## Saccharomyces cerevisiae TRM2 – tRNA (uracil(54)-C(5))-methyltransferase

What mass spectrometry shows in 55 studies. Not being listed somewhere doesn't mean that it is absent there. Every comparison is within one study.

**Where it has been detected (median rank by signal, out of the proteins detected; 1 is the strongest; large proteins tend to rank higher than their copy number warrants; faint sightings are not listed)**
  cultured cells	rank 1700 of 3600 (49 studies, middle half 1200 to 2100)
  meiotic cells	rank 1800 of 2600 (1 study)

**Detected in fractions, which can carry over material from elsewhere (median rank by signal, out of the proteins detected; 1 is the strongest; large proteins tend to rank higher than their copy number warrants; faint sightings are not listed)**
  cultured cells, chromatin	rank 690 of 4600 (1 study)
  cultured cells, soluble fraction	rank 730 of 2700 (2 studies, 700 to 760)

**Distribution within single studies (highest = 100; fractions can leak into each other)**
  fractions of cultured cells: cytosol 100, 3,000 g pellet 38, 1,000 g pellet 34, 6,000 g pellet 25, down to 24,000 g pellet 21

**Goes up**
  chromatin fraction of alpha-factor G1-arrested Saccharomyces cerevisiae cells | Zeocin vs untreated, in wild-type cells | 1.3-fold (n=3)
  Saccharomyces cerevisiae cells | Hsf1 depletion with Msn2/Msn4 deletion vs wild type, at 37 °C for 60 min | 2.2-fold (n=3)
  Saccharomyces cerevisiae cells | 2 h recovery vs YPE growth, wild type | 1.5-fold (n=3)

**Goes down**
  wild-type Saccharomyces cerevisiae cells grown in SCD medium | tunicamycin (4 h) vs untreated | 1.9-fold (n=4)
  wild-type Saccharomyces cerevisiae cells grown in SCD medium | tunicamycin (4 h) vs untreated, in rpn4 deletion cells | 1.5-fold (n=4)
  Saccharomyces cerevisiae cells | 37 °C for 60 min vs 25 °C, wild type | 3.5-fold (n=3)
  Saccharomyces cerevisiae cells | Hsf1 depletion with Msn2/Msn4 deletion vs wild type, at 42 °C for 60 min | 1.9-fold (n=3)
  whole-cell homogenate of Saccharomyces cerevisiae (strain SSY122) cells grown in SCD medium | 2 ug/ml tunicamycin (3 h) vs untreated | 1.6-fold (n=3)
  mitochondria isolated from Saccharomyces cerevisiae YPH499 cells | 37 °C vs 23 °C in wild type | quantified only in WT 23 °C (n=4)

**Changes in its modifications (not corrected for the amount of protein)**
  S92 phosphorylation (P33753): W303 Saccharomyces cerevisiae cells synchronized in G1 with alpha factor and released | nocodazole mitotic arrest (90 min) vs early S-phase (30 min) after release from G1 | 1.5-fold lower (n=3)
  S92 phosphorylation (P33753): Saccharomyces cerevisiae BY4741 cells | starvation vs exponential growth | 2.2-fold lower (n=2)
  S93 phosphorylation (P33753): W303 Saccharomyces cerevisiae cells synchronized in G1 with alpha factor and released | nocodazole mitotic arrest (90 min) vs early S-phase (30 min) after release from G1 | 1.4-fold lower (n=3)
  S93 phosphorylation (P33753): Saccharomyces cerevisiae cells grown in SD medium | 8 days of starvation vs exponential growth, both untreated | 2.2-fold lower (n=3)
  S93 phosphorylation (P33753): Saccharomyces cerevisiae BY4741 cells | starvation vs exponential growth | 2.4-fold lower (n=2)